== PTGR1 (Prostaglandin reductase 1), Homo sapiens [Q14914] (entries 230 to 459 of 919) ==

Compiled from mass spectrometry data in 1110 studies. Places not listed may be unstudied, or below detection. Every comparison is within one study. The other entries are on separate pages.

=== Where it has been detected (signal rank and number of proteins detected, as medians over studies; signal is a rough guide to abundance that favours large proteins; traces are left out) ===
- iPSC-derived cortical neurons	no. 1200 of 5500 (2 studies, 710 to 1700)
- aortic valve	no. 1000 of 3800 (1 study)
- pancreatic cancer cell lines	no. 980 of 3500 (1 study)
- PANC-1 and stellate cell co-culture	no. 780 of 2200 (1 study)
- bone marrow stromal cells	no. 880 of 2800 (2 studies, 480 to 1300)
- cytotrophoblast progenitor cells	no. 900 of 2900 (1 study)
- HFFF-TERT fibroblasts	no. 1400 of 6900 (2 studies, 870 to 1900)
- nasal mucosa	no. 1100 of 4000 (1 study)
- cerebral cortex	no. 1200 of 5500 (5 studies, 870 to 1900)
- seminal vesicle	no. 720 of 1800 (1 study)
- RPTEC/TERT1 cells	no. 980 of 3300 (2 studies, 830 to 1100)
- HFFF-TERT fibroblasts (Homo sapiens with Vaccinia virus)	no. 1400 of 6900 (2 studies, 990 to 1800)
- OVCAR-8 cells	no. 1300 of 6000 (3 studies, 1100 to 1800)
- DKFZ-BT66 cells	no. 1300 of 5700 (1 study)
- NCI-H660 cells	no. 1700 of 9500 (1 study)
- GAMG cells	no. 1400 of 6600 (1 study)
- Huh7 cells (Homo sapiens with Severe acute respiratory syndrome coronavirus 2)	no. 1300 of 5900 (2 studies, 230 to 2400)
- RD cells (Homo sapiens with Enterovirus A71)	no. 870 of 2600 (1 study)
- urine	no. 760 of 2000 (5 studies, 440 to 1100)
- A2780 cells	no. 1300 of 6100 (4 studies, 970 to 3100)
- BT40 cells	no. 1200 of 4600 (1 study)
- H460 cells	no. 940 of 3000 (1 study)
- uterine fluid	no. 850 of 2400 (1 study)
- meningioma	no. 690 of 1600 (2 studies, 670 to 710)
- Hs 578T cells	no. 1300 of 5500 (1 study)
- HGEK-16 gingival keratinocytes (Homo sapiens with Aggregatibacter actinomycetemcomitans)	no. 1000 of 3300 (1 study)
- NIH:OVCAR-3 cells	no. 1200 of 4900 (1 study)
- enteroids	no. 1400 of 6300 (1 study)
- adrenal medulla	no. 860 of 2400 (1 study)
- liver microtissues	no. 630 of 1300 (1 study)
- iPSC-derived astrocytes (Homo sapiens with JC polyomavirus)	no. 1500 of 7600 (1 study)
- bone marrow mesenchymal progenitor cells	no. 1000 of 3500 (1 study)
- iPSC-derived astrocytes	no. 1500 of 6900 (3 studies, 1200 to 1600)
- breast	no. 1100 of 4200 (4 studies, 650 to 1400)
- differentiated neurons	no. 1000 of 3200 (1 study)
- tumor pericytes	no. 1300 of 5600 (1 study)
- RD cells	no. 1600 of 7700 (2 studies, 1300 to 1800)
- anus	no. 900 of 2600 (1 study)
- prostate tumor xenograft	no. 690 of 1500 (1 study)
- skin fibroblasts	no. 1100 of 4100 (9 studies, middle half 910 to 1200)
- ARPE-19 cells	no. 1400 of 6600 (2 studies, 1200 to 1700)
- 3D intestinal model	no. 580 of 1100 (1 study)
- SCC61 cells	no. 1000 of 3300 (1 study)
- saliva (microbial community with Homo sapiens)	no. 600 of 1100 (1 study)
- Caco-2 cells (Homo sapiens with Severe acute respiratory syndrome coronavirus 2)	no. 1300 of 5100 (4 studies, 880 to 2000)
- 3D intestinal model (Homo sapiens with Entamoeba histolytica)	no. 630 of 1200 (1 study)
- MIA PaCa-2 cells	no. 1400 of 6100 (9 studies, middle half 1200 to 1800)
- cerebellum	no. 1100 of 3700 (5 studies, 1000 to 1600)
- iPSC-derived cardiomyocytes	no. 1400 of 6000 (7 studies, 870 to 3000)
- trophoblast stem cells	no. 1300 of 5200 (2 studies, 820 to 1800)
- metastatic tumor	no. 820 of 2100 (1 study)
- PeTa cells	no. 1100 of 3700 (1 study)
- valve interstitial cells	no. 1600 of 7600 (1 study)
- occipital cortex	no. 1100 of 3800 (1 study)
- visceral adipose tissue	no. 870 of 2300 (3 studies, 300 to 1000)
- esophagus	no. 960 of 2800 (6 studies, 460 to 1700)
- brain	no. 1300 of 4900 (4 studies, 570 to 1700)
- brainstem organoids	no. 1000 of 3000 (1 study)
- IGROV1 cells	no. 1300 of 5200 (1 study)
- SCC13 cells	no. 1200 of 4400 (1 study)
- myoblasts	no. 970 of 2700 (2 studies, 680 to 1200)
- synovial fibroblasts	no. 1200 of 4100 (2 studies, 1000 to 1400)
- right ventricle myocardium	no. 960 of 2600 (1 study)
- RKO cells	no. 1300 of 4700 (8 studies, middle half 1000 to 1500)
- Caco-2 cells	no. 1300 of 4900 (6 studies, 160 to 1800)
- LM3 cells	no. 1400 of 5300 (1 study)
- liver sinusoidal endothelial cells	no. 1600 of 6800 (1 study)
- HGEK-16 gingival keratinocytes (Homo sapiens with Aggregatibacter aphrophilus with Aggregatibacter actinomycetemcomitans)	no. 1100 of 3300 (1 study)
- heart	no. 1100 of 3500 (4 studies, 1000 to 1200)
- 22Rv1 cells	no. 1400 of 5100 (8 studies, middle half 1200 to 1500)
- HFE cells	no. 770 of 1700 (1 study)
- Hs68 cells	no. 640 of 1200 (1 study)
- stem cell-derived cardiomyocyte aggregates	no. 1200 of 4000 (1 study)
- PSN1 cells	no. 1800 of 8900 (1 study)
- A1847 cells	no. 1300 of 4400 (1 study)
- iPSC-derived midbrain dopaminergic neurons	no. 1600 of 6800 (2 studies, 1400 to 1700)
- aortic smooth muscle cells	no. 1400 of 5300 (1 study)
- HGEK-16 gingival keratinocytes (Homo sapiens with Aggregatibacter aphrophilus)	no. 1100 of 3300 (1 study)
- sputum	no. 810 of 1800 (3 studies, 550 to 980)
- monocyte-derived macrophages	no. 1400 of 5700 (7 studies, 1200 to 4000)
- NCI-H292 cells	no. 1500 of 6000 (1 study)
- fibroblasts (Homo sapiens with Murine respirovirus)	no. 1600 of 7300 (1 study)
- Huh7 cells (Homo sapiens with Zika virus)	no. 810 of 1800 (1 study)
- infrarenal aorta	no. 920 of 2300 (1 study)
- glomeruli	no. 1200 of 4000 (2 studies, 590 to 1800)
- colon	no. 1300 of 4400 (5 studies, 1100 to 1800)
- DKFZ-BT40 cells	no. 1400 of 5600 (1 study)
- HFF-1 cells (Homo sapiens with Human betaherpesvirus 5)	no. 1400 of 5100 (1 study)
- kidney tubules	no. 1300 of 5000 (1 study)
- Capan-2 cells	no. 1300 of 4900 (1 study)
- ovarian carcinoma	no. 1300 of 4400 (1 study)
- anterior lens capsule	no. 1400 of 5500 (1 study)
- low-grade serous ovarian carcinoma cell lines	no. 1400 of 5500 (1 study)
- tubulointerstitium	no. 690 of 1300 (1 study)
- neuroepithelial stem cells	no. 1100 of 3200 (1 study)
- medulloblastoma	no. 1700 of 7700 (2 studies, 1600 to 1800)
- iPSC-derived neuronal cells	no. 1700 of 7600 (1 study)
- WPMY-1 cells	no. 1100 of 3100 (1 study)
- hESC-derived organoids	no. 1700 of 7200 (1 study)
- iPSC-derived cardiac cells	no. 1600 of 6800 (1 study)
- astrocytes (Homo sapiens with Severe acute respiratory syndrome coronavirus 2)	no. 1500 of 5600 (1 study)
- mitral valve	no. 1100 of 3000 (1 study)
- hippocampus	no. 1300 of 4100 (4 studies, 890 to 2300)
- soleus muscle	no. 1300 of 4700 (2 studies, 1000 to 1700)
- tear fluid and conjunctival cells	no. 650 of 1100 (1 study)
- embryonic stem cells	no. 1800 of 8100 (4 studies, 730 to 2500)
- heart left ventricle	no. 1300 of 4300 (4 studies, 1200 to 2000)
- cultured breast cell line	no. 1600 of 6900 (1 study)
- LS1034 cells	no. 1800 of 7900 (1 study)
- Ewing sarcoma xenograft tumors (Homo sapiens with Mus musculus)	no. 1500 of 5600 (1 study)
- Huh7 cells (Homo sapiens with SARS coronavirus)	no. 1600 of 6500 (1 study)
- 3D bone model	no. 1100 of 3300 (1 study)
- iPSC-derived endothelial cells	no. 1600 of 6700 (1 study)
- thyroid	no. 880 of 1900 (3 studies, 740 to 1400)
- SNU-423 cells	no. 1600 of 6600 (1 study)
- colon submucosa/wall	no. 1100 of 3000 (1 study)
- lymph node perfusate	no. 770 of 1500 (1 study)
- medulloblastoma tumor	no. 1800 of 8300 (1 study)
- bone marrow mesenchymal stromal cells	no. 1400 of 4800 (2 studies, 1100 to 1700)
- meninges	no. 1100 of 2800 (2 studies, 1000 to 1100)
- MKL-1 cells (Homo sapiens with Merkel cell polyomavirus)	no. 1300 of 3900 (1 study)
- KM12L4a cells	no. 1500 of 5600 (1 study)
- KGN cells	no. 1300 of 4100 (3 studies, 1300 to 1500)
- UPMM2 cells	no. 1100 of 3000 (1 study)
- DLD-1 cells	no. 1900 of 8900 (3 studies, 1600 to 2800)
- HK-2 cells (Homo sapiens with Severe acute respiratory syndrome coronavirus 2)	no. 1400 of 4300 (1 study)
- BT-549 cells	no. 1600 of 5900 (4 studies, 810 to 1800)
- interventricular septum	no. 1500 of 5400 (1 study)
- keratinocytes	no. 1300 of 4100 (6 studies, 1000 to 1400)
- premotor cortex	no. 1200 of 3700 (1 study)
- MO3.13 cells	no. 1000 of 2400 (2 studies, 910 to 1100)
- HGEK-16 gingival keratinocytes	no. 1100 of 3100 (1 study)
- ChiPS4 cells	no. 1300 of 3900 (1 study)
- lung tumor	no. 1400 of 4700 (5 studies, 1200 to 1800)
- HFFF2 cells	no. 1700 of 6700 (1 study)
- subcutaneous adipose tissue	no. 990 of 2200 (3 studies, 370 to 1900)
- SaOS-2 cells	no. 1500 of 5400 (2 studies, 1200 to 1800)
- ovary	no. 1300 of 3600 (2 studies, 1100 to 1400)
- RPE1 cells	no. 1500 of 5100 (2 studies, 1100 to 1900)
- hCMEC/D3 cells	no. 1600 of 5500 (2 studies, 1100 to 2000)
- luminal progenitor cells	no. 1600 of 5800 (1 study)
- menstrual blood-derived mesenchymal stem cells	no. 750 of 1300 (1 study)
- frontal lobe	no. 1200 of 3000 (1 study)
- left ventricle myocardium	no. 1100 of 2700 (2 studies, 810 to 1400)
- HaCaT cells	no. 1300 of 3900 (5 studies, 1100 to 2000)
- embryoid bodies	no. 1800 of 7200 (1 study)
- lung adenocarcinoma cells	no. 1800 of 7100 (2 studies, 760 to 2800)
- bone marrow stromal stem cells	no. 1300 of 3700 (1 study)
- exocrine pancreas parenchyma	no. 1600 of 5900 (1 study)
- LNCaP cells	no. 1700 of 6000 (7 studies, 330 to 2000)
- Huh-7 Lunet cells	no. 1100 of 2700 (1 study)
- HFFF2 cells (Homo sapiens with Human betaherpesvirus 5)	no. 1800 of 6800 (1 study)
- astrocytes (Homo sapiens with Human immunodeficiency virus 1 with Severe acute respiratory syndrome coronavirus 2)	no. 1600 of 5600 (1 study)
- HFF-1 cells	no. 1500 of 4700 (4 studies, 590 to 1800)
- Huh7 cells (Homo sapiens with Poliovirus)	no. 910 of 1800 (1 study)
- Expi293F cells	no. 1300 of 3400 (1 study)
- dermal lymphatic endothelial cells	no. 1500 of 4600 (1 study)
- lung	no. 1500 of 4600 (6 studies, 1100 to 1800)
- hepatic stellate cells	no. 1700 of 6400 (1 study)
- cholangiocytes	no. 1900 of 7500 (1 study)
- OKF6/TERT1 cells	no. 1400 of 4100 (1 study)
- HLE-B3 cells	no. 1500 of 4600 (1 study)
- Tig120 fibroblasts	no. 1300 of 3500 (1 study)
- pancreatic stroma	no. 1600 of 5300 (1 study)
- iPSC-derived neural cells	no. 2000 of 8300 (1 study)
- SiHa cells (Homo sapiens with Human papillomavirus type 16)	no. 1400 of 3900 (1 study)
- A431/CCKBR cells	no. 1300 of 3500 (1 study)
- MCF-7 cells	no. 1600 of 5200 (22 studies, middle half 1200 to 2500)
- N/TERT keratinocytes	no. 1500 of 4700 (1 study)
- Huh7 cells (Homo sapiens with Dengue virus)	no. 940 of 1800 (1 study)
- NCH82 cells	no. 1100 of 2600 (1 study)
- glioblastoma cells	no. 1800 of 6800 (4 studies, 680 to 2200)
- BxPC-3 cells	no. 1300 of 3400 (2 studies)
- MDA-MB-468 cells	no. 1700 of 6200 (4 studies, 1500 to 1900)
- fibroblasts (Homo sapiens with human cytomegalovirus)	no. 1800 of 6600 (1 study)
- midbrain organoids	no. 1800 of 6300 (1 study)
- 1411H cells	no. 1000 of 2100 (1 study)
- BT-474 cells	no. 1700 of 5800 (4 studies, 1100 to 2200)
- MCF7 and T47D cells	no. 1900 of 7400 (1 study)
- SW480 cells	no. 1900 of 7400 (6 studies, 1300 to 5400)
- HT-29 cells	no. 2000 of 7500 (5 studies, 1300 to 2200)
- dermis	no. 1100 of 2500 (2 studies, 910 to 1300)
- U251 cells	no. 1700 of 5400 (3 studies, 1300 to 4200)
- T24 cells	no. 1500 of 4400 (4 studies, 1500 to 1800)
- cancer cell lines	no. 1900 of 6900 (2 studies, 1400 to 2400)
- colorectal tumor	no. 1800 of 6100 (3 studies, 1700 to 2100)
- HBEC3-KT cells	no. 1600 of 4600 (1 study)
- pancreatic ductal adenocarcinoma xenograft (Homo sapiens with Mus musculus)	no. 1200 of 2800 (1 study)
- IMR-90 cells	no. 2000 of 7500 (1 study)
- LS174T cells	no. 1800 of 6000 (1 study)
- parietal cortex	no. 1400 of 3700 (1 study)
- dermal interstitial fluid	no. 840 of 1300 (1 study)
- pancreas	no. 1600 of 4500 (5 studies, 550 to 2100)
- brain organoids (Homo sapiens with Oropouche virus)	no. 1700 of 5200 (1 study)
- HFFF-TERT fibroblasts (Homo sapiens with Human betaherpesvirus 5)	no. 2000 of 7000 (2 studies, 870 to 3100)
- gingival crevicular fluid (Homo sapiens with microbial community)	no. 1200 of 2500 (1 study)
- SK-HEP-1 cells	no. 1400 of 3600 (1 study)
- type 2 skeletal muscle fibers	no. 1000 of 1900 (1 study)
- ascending colon	no. 1100 of 2300 (1 study)
- bronchial epithelial cells (Homo sapiens with Severe acute respiratory syndrome-related coronavirus)	no. 1800 of 5400 (1 study)
- cardiac organoids	no. 1700 of 5200 (2 studies, 1500 to 1900)
- myotubes	no. 1200 of 2500 (3 studies, 910 to 1700)
- esophageal epithelium	no. 1200 of 2500 (1 study)
- glioblastoma tumor	no. 1400 of 3100 (1 study)
- dermal microvascular endothelial cells	no. 2000 of 6700 (2 studies, 1200 to 2800)
- MCF10A cells	no. 1800 of 5600 (7 studies, 1100 to 2600)
- Calu-3 cells (Homo sapiens with Severe acute respiratory syndrome coronavirus 2)	no. 2100 of 7400 (4 studies, 1900 to 2300)
- temporal lobe	no. 1500 of 3800 (1 study)
- astrocytes	no. 1500 of 4000 (3 studies, 950 to 2200)
- LNCaP AI cells	no. 2000 of 6700 (1 study)
- prostate cancer cells	no. 2200 of 8400 (2 studies, 1700 to 2700)
- MDA-MB-415 cells	no. 1600 of 4000 (1 study)
- colon mucosa	no. 1700 of 4600 (2 studies, 1600 to 1700)
- pancreatic islets	no. 1700 of 4700 (3 studies, 1300 to 2300)
- skin	no. 1500 of 3400 (10 studies, middle half 980 to 1900)
- granulosa cells	no. 1600 of 4000 (4 studies, 1400 to 2000)
- H292 cells	no. 1000 of 1700 (1 study)
- AC16 cells	no. 2000 of 6500 (2 studies, 1500 to 2500)
- Patu-T cells	no. 1300 of 2800 (1 study)
- HSMM-C3 cells	no. 1600 of 4100 (1 study)
- LM2 cells	no. 2200 of 7400 (1 study)
- HepAD38 cells	no. 1700 of 4400 (1 study)
- epithelium overlying fibroblastic foci	no. 1300 of 2500 (1 study)
- tonsil	no. 1500 of 3600 (2 studies, 990 to 2000)
- middle temporal gyrus	no. 1400 of 3200 (1 study)
- cerebellar cortex	no. 980 of 1500 (1 study)
- fibroblastic foci	no. 1300 of 2700 (1 study)
- BLM cells	no. 2200 of 7700 (1 study)
- MDA-MB-436 cells	no. 1000 of 1600 (1 study)
- alveolar type 2 epithelial cells	no. 1300 of 2600 (1 study)